Title: Gallus gallus HP domain-containing protein (SVIL)

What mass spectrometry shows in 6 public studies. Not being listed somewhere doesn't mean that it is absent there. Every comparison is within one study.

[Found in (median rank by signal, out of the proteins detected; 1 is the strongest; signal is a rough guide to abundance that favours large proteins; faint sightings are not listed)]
- bursa of Fabricius (Gallus gallus with Reticuloendotheliosis virus) [rank 1000 of 5600 (1 study)]
- brain [rank 1400 of 6300 (1 study)]
- embryonic fibroblasts [rank 840 of 2300 (1 study)]
- liver [rank 2400 of 5300 (1 study)]
- chondrogenic micromass culture [rank 3200 of 5900 (1 study)]
- midbrain [rank 3700 of 5800 (1 study)]

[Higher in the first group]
- day 15 vs day 1 of chondrogenic culture [chondrogenic micromass cultures from chicken embryonic limb bud chondroprogenitor cells]: 1.8-fold (n=3)
- day 6 vs day 1 of chondrogenic culture [chondrogenic micromass cultures from chicken embryonic limb bud chondroprogenitor cells]: 3.1-fold (n=3)